== Extended synaptotagmin-1 isoform X1 (esyt1a), Danio rerio ==

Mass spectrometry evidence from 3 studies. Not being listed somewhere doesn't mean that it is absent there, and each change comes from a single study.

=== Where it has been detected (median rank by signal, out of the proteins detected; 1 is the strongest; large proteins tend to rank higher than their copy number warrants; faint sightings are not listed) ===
* PAC2 cells  no. 270 of 6400 (1 study)
* liver  no. 2600 of 5200 (1 study)
* larval trunk  no. 4700 of 6800 (1 study)